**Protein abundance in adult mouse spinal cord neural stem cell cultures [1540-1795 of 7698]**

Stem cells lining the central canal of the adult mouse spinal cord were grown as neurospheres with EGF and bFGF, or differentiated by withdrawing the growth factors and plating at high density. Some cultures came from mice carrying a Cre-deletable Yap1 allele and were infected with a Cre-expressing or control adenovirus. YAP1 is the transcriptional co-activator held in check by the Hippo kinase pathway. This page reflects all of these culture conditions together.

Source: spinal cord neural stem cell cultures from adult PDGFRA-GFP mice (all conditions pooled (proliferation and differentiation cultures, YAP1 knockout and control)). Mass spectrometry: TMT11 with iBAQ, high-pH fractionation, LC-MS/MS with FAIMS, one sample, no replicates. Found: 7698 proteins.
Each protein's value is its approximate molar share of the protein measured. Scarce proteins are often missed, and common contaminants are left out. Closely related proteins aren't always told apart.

1540. Dcaf12 – DDB1- and CUL4-associated factor 12; 55 ppm
1541. Cd109 – CD109 antigen; 55 ppm
1542. Aarsd1 – Alanyl-tRNA editing protein Aarsd1; 55 ppm
1543. Psme3 – Proteasome activator complex subunit 3; 55 ppm
1544. Rasa3 – Ras GTPase-activating protein 3; 55 ppm
1545. Tjp1 – Tight junction protein 1; 55 ppm
1546. Prpf8 – Pre-mRNA-processing-splicing factor 8; 55 ppm
1547. Rab3b – Ras-related protein Rab-3B; 55 ppm
1548. Lpcat3 – Lysophospholipid acyltransferase 5; 55 ppm
1549. Fmr1 – Fragile X messenger ribonucleoprotein 1; 55 ppm
1550. Cyb5a – Cytochrome b5; 55 ppm
1551. Golph3 – Golgi phosphoprotein 3; 55 ppm
1552. Eif2b1 – Translation initiation factor eIF2B subunit alpha; 55 ppm
1553. Tmem43 – Transmembrane protein 43; 55 ppm
1554. Stx8 – Syntaxin-8; 55 ppm
1555. Pepd – Xaa-Pro dipeptidase; 55 ppm
1556. Cpped1 – Serine/threonine-protein phosphatase CPPED1; 55 ppm
1557. P4ha1 – Prolyl 4-hydroxylase subunit alpha-1; 54 ppm
1558. Casp7 – Caspase-7; 54 ppm
1559. Enah – Protein enabled homolog; 54 ppm
1560. Ube2r2 – Ubiquitin-conjugating enzyme E2 R2; 54 ppm
1561. Napa – Alpha-soluble NSF attachment protein; 54 ppm
1562. Bcan – Brevican core protein; 54 ppm
1563. Nampt – Nicotinamide phosphoribosyltransferase; 54 ppm
1564. Cul3 – Cullin-3; 54 ppm
1565. Prrc2c – Protein PRRC2C; 54 ppm
1566. C1d – Nuclear nucleic acid-binding protein C1D; 54 ppm
1567. Cpe – Carboxypeptidase E; 54 ppm
1568. Memo1 – Protein MEMO1; 54 ppm
1569. Mrps17 – Small ribosomal subunit protein uS17m; 54 ppm
1570. Emc4 – ER membrane protein complex subunit 4; 54 ppm
1571. Sirt2 – NAD-dependent protein deacetylase sirtuin-2; 54 ppm
1572. Adissp – Adipose-secreted signaling protein; 54 ppm
1573. Fdft1 – Squalene synthase; 54 ppm
1574. Gnas – Guanine nucleotide-binding protein G(s) subunit alpha isoforms XLas; 54 ppm
1575. Cfap20 – Cilia- and flagella-associated protein 20; 54 ppm
1576. Hnrnpll – Heterogeneous nuclear ribonucleoprotein L-like; 54 ppm
1577. Ptbp2 – Polypyrimidine tract-binding protein 2; 54 ppm
1578. Hint2 – Adenosine 5'-monophosphoramidase HINT2; 54 ppm
1579. Tmem70 – Transmembrane protein 70, mitochondrial; 54 ppm
1580. Tpp2 – Tripeptidyl-peptidase 2; 53 ppm
1581. Szrd1 – SUZ RNA-binding domain-containing; 53 ppm
1582. Prmt5 – Protein arginine N-methyltransferase 5; 53 ppm
1583. Ak3 – GTP:AMP phosphotransferase AK3, mitochondrial; 53 ppm
1584. Arhgap18 – Rho GTPase-activating protein 18; 53 ppm
1585. Bche – Cholinesterase; 53 ppm
1586. Prrc1 – Protein PRRC1; 53 ppm
1587. Cdc23 – Cell division cycle protein 23 homolog; 53 ppm
1588. Sec24c – SEC24 homolog C, COPII coat complex component; 53 ppm
1589. Opa3 – Optic atrophy 3 protein homolog; 53 ppm
1590. Smc3 – Structural maintenance of chromosomes protein 3; 53 ppm
1591. Msi2 – RNA-binding protein Musashi homolog 2; 53 ppm
1592. Ebp – 3-beta-hydroxysteroid-Delta(8),Delta(7)-isomerase; 53 ppm
1593. Snap23 – Synaptosomal-associated protein 23; 52 ppm
1594. Ei24 – Etoposide-induced protein 2.4; 52 ppm
1595. Ik – Protein Red; 52 ppm
1596. Lrrc40 – Leucine-rich repeat-containing protein 40; 52 ppm
1597. Cul1 – Cullin-1; 52 ppm
1598. Appl2 – DCC-interacting protein 13-beta; 52 ppm
1599. Pafah1b1 – Platelet-activating factor acetylhydrolase IB subunit beta; 52 ppm
1600. Kgd4 – Alpha-ketoglutarate dehydrogenase component 4; 52 ppm
1601. Shmt1 – Serine hydroxymethyltransferase, cytosolic; 52 ppm
1602. Abhd4 – (Lyso)-N-acylphosphatidylethanolamine lipase; 52 ppm
1603. Krr1 – KRR1 small subunit processome component homolog; 52 ppm
1604. Pgap1 – GPI inositol-deacylase; 51 ppm
1605. Pfkm – ATP-dependent 6-phosphofructokinase, muscle type; 51 ppm
1606. Prkar2a – cAMP-dependent protein kinase type II-alpha regulatory subunit; 51 ppm
1607. Sec23a – Protein transport protein Sec23A; 51 ppm
1608. Cks2 – Cyclin-dependent kinases regulatory subunit 2; 51 ppm
1609. Gabarapl1 – Gamma-aminobutyric acid receptor-associated protein-like 1; 51 ppm
1610. Ptpmt1 – Phosphatidylglycerophosphatase and protein-tyrosine phosphatase 1; 51 ppm
1611. Septin8 – Septin-8; 51 ppm
1612. Pcyox1 – Prenylcysteine oxidase 1; 51 ppm
1613. Dctn1 – Dynactin subunit 1; 51 ppm
1614. Sdf2 – Stromal cell-derived factor 2; 51 ppm
1615. Ahcyl2 – Putative adenosylhomocysteinase 3; 51 ppm
1616. Gk – Glycerol kinase; 51 ppm
1617. Poglut1 – Protein O-glucosyltransferase 1; 51 ppm
1618. Cops3 – COP9 signalosome complex subunit 3; 51 ppm
1619. Chmp3 – Charged multivesicular body protein 3; 51 ppm
1620. Lrrc57 – Leucine-rich repeat-containing protein 57; 51 ppm
1621. Mpst – 3-mercaptopyruvate sulfurtransferase; 51 ppm
1622. Sh3glb2 – Endophilin-B2; 51 ppm
1623. Pbxip1 – Pre-B-cell leukemia transcription factor-interacting protein 1; 51 ppm
1624. Nfyc – Nuclear transcription factor Y subunit gamma; 51 ppm
1625. Atxn10 – Ataxin-10; 50 ppm
1626. Cd1d1/Cd1d2 – Antigen-presenting glycoprotein CD1d1; 50 ppm
1627. Pclaf – PCNA-associated factor; 50 ppm
1628. Gar1 – H/ACA ribonucleoprotein complex subunit 1; 50 ppm
1629. Snf8 – Vacuolar-sorting protein SNF8; 50 ppm
1630. Atl3 – Atlastin-3; 50 ppm
1631. Ociad1 – OCIA domain-containing protein 1; 50 ppm
1632. Atp5me – ATP synthase F(0) complex subunit e, mitochondrial; 50 ppm
1633. Banf1 – Barrier-to-autointegration factor; 50 ppm
1634. Smarca5 – SWI/SNF-related matrix-associated actin-dependent regulator of chromatin subfamily A member 5; 50 ppm
1635. Med30 – Mediator of RNA polymerase II transcription subunit 30; 50 ppm
1636. Snrnp200 – U5 small nuclear ribonucleoprotein 200 kDa helicase; 50 ppm
1637. Magoh/Magohb – Protein mago nashi homolog; 50 ppm
1638. Gaa – Lysosomal alpha-glucosidase; 50 ppm
1639. Stk24 – Serine/threonine-protein kinase 24; 49 ppm
1640. Taco1 – Translational activator of cytochrome c oxidase 1; 49 ppm
1641. Mrpl41 – Large ribosomal subunit protein mL41; 49 ppm
1642. Sf3b1 – Splicing factor 3B subunit 1; 49 ppm
1643. Plxnb2 – Plexin-B2; 49 ppm
1644. Wdr82 – WD repeat-containing protein 82; 49 ppm
1645. Ndufs4 – NADH dehydrogenase [ubiquinone] iron-sulfur protein 4, mitochondrial; 49 ppm
1646. Elp3 – Elongator complex protein 3; 49 ppm
1647. Srsf10 – Serine/arginine-rich splicing factor 10; 49 ppm
1648. Actn4 – Alpha-actinin-4; 49 ppm
1649. Ank2 – Ankyrin-2; 49 ppm
1650. Tmx2 – Thioredoxin-related transmembrane protein 2; 49 ppm
1651. Rfk – Riboflavin kinase; 49 ppm
1652. Ptgr1 – Prostaglandin reductase 1; 49 ppm
1653. Prps1 – Ribose-phosphate pyrophosphokinase 1; 49 ppm
1654. Glyr1 – Cytokine-like nuclear factor N-PAC; 49 ppm
1655. Hmgn3 – High mobility group nucleosome-binding domain-containing protein 3; 49 ppm
1656. Asph – Aspartyl/asparaginyl beta-hydroxylase; 49 ppm
1657. Rragc – Ras-related GTP-binding protein C; 49 ppm
1658. Lin7c – Protein lin-7 homolog C; 49 ppm
1659. Maged1 – Melanoma-associated antigen D1; 49 ppm
1660. Ubqln4 – Ubiquilin-4; 49 ppm
1661. Pmpca – Mitochondrial-processing peptidase subunit alpha; 49 ppm
1662. Rbm12 – RNA-binding protein 12; 49 ppm
1663. Tpr – Nucleoprotein TPR; 48 ppm
1664. Myh14 – Myosin-14; 48 ppm
1665. Ubfd1 – Ubiquitin domain-containing protein UBFD1; 48 ppm
1666. Ptgr3 – Prostaglandin reductase-3; 48 ppm
1667. Ncam1 – Neural cell adhesion molecule 1; 48 ppm
1668. Ift25 – Intraflagellar transport protein 25 homolog; 48 ppm
1669. Txlna – Alpha-taxilin; 48 ppm
1670. Ero1a – ERO1-like protein alpha; 48 ppm
1671. Ptges3l – Putative protein PTGES3L; 48 ppm
1672. Snx18 – Sorting nexin-18; 48 ppm
1673. Tpp1 – Tripeptidyl-peptidase 1; 48 ppm
1674. Flnb – Filamin-B; 48 ppm
1675. Clasp2 – CLIP-associating protein 2; 48 ppm
1676. Tbl1xr1 – F-box-like/WD repeat-containing protein TBL1XR1; 48 ppm
1677. Arl2bp – ADP-ribosylation factor-like protein 2-binding protein; 48 ppm
1678. Nploc4 – Nuclear protein localization protein 4 homolog; 48 ppm
1679. Epb41l2 – Band 4.1-like protein 2; 48 ppm
1680. Hexa – Beta-hexosaminidase subunit alpha; 48 ppm
1681. Prkra – Interferon-inducible double-stranded RNA-dependent protein kinase activator A; 48 ppm
1682. Gfpt1 – Glutamine--fructose-6-phosphate aminotransferase [isomerizing] 1; 48 ppm
1683. Pqbp1 – Polyglutamine-binding protein 1; 48 ppm
1684. Ube2s – Ubiquitin-conjugating enzyme E2 S; 48 ppm
1685. Bud31 – Protein BUD31 homolog; 48 ppm
1686. Ccdc167 – Coiled-coil domain-containing protein 167; 48 ppm
1687. Ehd1 – EH domain-containing protein 1; 48 ppm
1688. Ppp1r12a – Protein phosphatase 1 regulatory subunit 12A; 48 ppm
1689. Wasf2 – Actin-binding protein WASF2; 48 ppm
1690. Fchsd1 – F-BAR and double SH3 domains protein 1; 48 ppm
1691. Erg28 – Ergosterol biosynthetic protein 28 homolog; 47 ppm
1692. Stx4 – Syntaxin-4; 47 ppm
1693. Ttc1 – Tetratricopeptide repeat protein 1; 47 ppm
1694. Nans – N-acetylneuraminate-9-phosphate synthase; 47 ppm
1695. Tmed1 – Transmembrane emp24 domain-containing protein 1; 47 ppm
1696. Abcf1 – ATP-binding cassette sub-family F member 1; 47 ppm
1697. Ncapg – Non-SMC condensin I complex, subunit G; 47 ppm
1698. Cpt1a – Carnitine O-palmitoyltransferase 1, liver isoform; 47 ppm
1699. Srsf9 – Serine/arginine-rich splicing factor 9; 47 ppm
1700. Scamp4 – Secretory carrier-associated membrane protein 4; 47 ppm
1701. Cluh – Clustered mitochondria protein homolog; 47 ppm
1702. Ube2m – NEDD8-conjugating enzyme Ubc12; 47 ppm
1703. Wdr26 – WD repeat-containing protein 26; 47 ppm
1704. Nubp1 – Cytosolic Fe-S cluster assembly factor NUBP1; 47 ppm
1705. Nrdc – Nardilysin; 47 ppm
1706. Q9CQ90 – Uncharacterized protein C9orf85 homolog; 47 ppm
1707. Camk2d – Calcium/calmodulin-dependent protein kinase type II subunit delta; 47 ppm
1708. Gtf2f2 – General transcription factor IIF subunit 2; 47 ppm
1709. Denr – Density-regulated protein; 47 ppm
1710. Hspa2 – Heat shock-related 70 kDa protein 2; 47 ppm
1711. Fut8 – Alpha-(1,6)-fucosyltransferase; 47 ppm
1712. Srgap2 – SLIT-ROBO Rho GTPase-activating protein 2; 47 ppm
1713. Timm23 – Mitochondrial import inner membrane translocase subunit Tim23; 46 ppm
1714. Prkacb – cAMP-dependent protein kinase catalytic subunit beta; 46 ppm
1715. Aprt – Adenine phosphoribosyltransferase; 46 ppm
1716. Tmem254 – Transmembrane protein 254; 46 ppm
1717. Myo1b – Unconventional myosin-Ib; 46 ppm
1718. Cdc73 – Parafibromin; 46 ppm
1719. Rbfox2/Rbfox1 – RNA binding protein fox-1 homolog 2; 46 ppm
1720. Hspbp1 – Hsp70-binding protein 1; 46 ppm
1721. Scarb1 – Scavenger receptor class B member 1; 46 ppm
1722. Smarce1 – SWI/SNF-related matrix-associated actin-dependent regulator of chromatin subfamily E member 1; 46 ppm
1723. Stoml2 – Stomatin-like protein 2, mitochondrial; 46 ppm
1724. Vapb – Vesicle-associated membrane protein-associated protein B; 46 ppm
1725. Gpx4 – Phospholipid hydroperoxide glutathione peroxidase GPX4; 46 ppm
1726. Nob1 – RNA-binding protein NOB1; 46 ppm
1727. Swi5 – DNA repair protein SWI5 homolog; 46 ppm
1728. Mrpl37 – Large ribosomal subunit protein mL37; 46 ppm
1729. Tmem230 – Transmembrane protein 230; 45 ppm
1730. Wls – Protein wntless homolog; 45 ppm
1731. Nanp – N-acylneuraminate-9-phosphatase; 45 ppm
1732. Safb – Scaffold attachment factor B1; 45 ppm
1733. Creld2 – Protein disulfide isomerase Creld2; 45 ppm
1734. Ptpn2 – Tyrosine-protein phosphatase non-receptor type 2; 45 ppm
1735. Trappc2b – Trafficking protein particle complex 2B; 45 ppm
1736. Pccb – Propionyl-CoA carboxylase beta chain, mitochondrial; 45 ppm
1737. Orai1 – Calcium release-activated calcium channel protein 1; 45 ppm
1738. Ube2g2 – Ubiquitin-conjugating enzyme E2 G2; 45 ppm
1739. Mesd – LRP chaperone MESD; 45 ppm
1740. Oga – Protein O-GlcNAcase; 45 ppm
1741. Gmpr2 – GMP reductase 2; 45 ppm
1742. Rad21 – Double-strand-break repair protein rad21 homolog; 45 ppm
1743. Wasl – Actin nucleation-promoting factor WASL; 45 ppm
1744. Lima1 – LIM domain and actin-binding protein 1; 45 ppm
1745. U2surp – U2 snRNP-associated SURP motif-containing protein; 45 ppm
1746. Mob4 – MOB-like protein phocein; 45 ppm
1747. Hmbs – Porphobilinogen deaminase; 45 ppm
1748. Clasp1 – CLIP-associating protein 1; 45 ppm
1749. Poldip2 – Polymerase delta-interacting protein 2; 45 ppm
1750. Arf5 – ADP-ribosylation factor 5; 45 ppm
1751. Hibadh – 3-hydroxyisobutyrate dehydrogenase, mitochondrial; 45 ppm
1752. Map1lc3b – Microtubule-associated protein 1 light chain 3 beta; 45 ppm
1753. Msto1 – Protein misato homolog 1; 45 ppm
1754. Emc7 – Endoplasmic reticulum membrane protein complex subunit 7; 45 ppm
1755. Ncaph – Condensin complex subunit 2; 44 ppm
1756. Ndufs6 – NADH dehydrogenase [ubiquinone] iron-sulfur protein 6, mitochondrial; 44 ppm
1757. Mob1a – MOB kinase activator 1A; 44 ppm
1758. Zc3h15 – Zinc finger CCCH domain-containing protein 15; 44 ppm
1759. Pop5 – Ribonuclease P/MRP protein subunit POP5; 44 ppm
1760. Rrm2 – Ribonucleoside-diphosphate reductase subunit M2; 44 ppm
1761. Oxct1 – Succinyl-CoA:3-ketoacid coenzyme A transferase 1, mitochondrial; 44 ppm
1762. Crk – Adapter molecule crk; 44 ppm
1763. Ccdc6 – Coiled-coil domain-containing protein 6; 44 ppm
1764. Mtnd4 – NADH-ubiquinone oxidoreductase chain 4; 44 ppm
1765. Padi2 – Protein-arginine deiminase type-2; 44 ppm
1766. Thumpd1 – THUMP domain-containing protein 1; 44 ppm
1767. Stam – Signal transducing adapter molecule 1; 44 ppm
1768. Bclaf1 – Bcl-2-associated transcription factor 1; 44 ppm
1769. Prpf3 – U4/U6 small nuclear ribonucleoprotein Prp3; 44 ppm
1770. Commd3 – COMM domain-containing protein 3; 44 ppm
1771. Csnk2a2 – Casein kinase II subunit alpha'; 44 ppm
1772. Pspc1 – Paraspeckle component 1; 44 ppm
1773. Ppm1a – Protein phosphatase 1A; 44 ppm
1774. Ndufv2 – NADH dehydrogenase [ubiquinone] flavoprotein 2, mitochondrial; 44 ppm
1775. Mrpl3 – Large ribosomal subunit protein uL3m; 44 ppm
1776. Larp4 – La-related protein 4; 44 ppm
1777. Dync1li1 – Cytoplasmic dynein 1 light intermediate chain 1; 44 ppm
1778. Exosc6 – Exosome complex component MTR3; 44 ppm
1779. Npm3 – Nucleoplasmin-3; 44 ppm
1780. Pds5b – Sister chromatid cohesion protein PDS5 homolog B; 44 ppm
1781. Ppih – Peptidyl-prolyl cis-trans isomerase H; 43 ppm
1782. Pcyt1a – Choline-phosphate cytidylyltransferase A; 43 ppm
1783. Ccdc47 – PAT complex subunit CCDC47; 43 ppm
1784. Pcyt2 – Ethanolamine-phosphate cytidylyltransferase; 43 ppm
1785. Lrrfip1 – Leucine-rich repeat flightless-interacting protein 1; 43 ppm
1786. Cisd3 – CDGSH iron-sulfur domain-containing protein 3, mitochondrial; 43 ppm
1787. Dars2 – Aspartate--tRNA ligase, mitochondrial; 43 ppm
1788. Rfc5 – Replication factor C subunit 5; 43 ppm
1789. Rnaseh2a – Ribonuclease H2 subunit A; 43 ppm
1790. Nup133 – Nuclear pore complex protein Nup133; 43 ppm
1791. Psmd9 – 26S proteasome non-ATPase regulatory subunit 9; 43 ppm
1792. Hmgn2 – Non-histone chromosomal protein HMG-17; 43 ppm
1793. Tmod2 – Tropomodulin-2; 43 ppm
1794. Mrps16 – Small ribosomal subunit protein bS16m; 43 ppm
1795. Mrps24 – Small ribosomal subunit protein uS3m; 43 ppm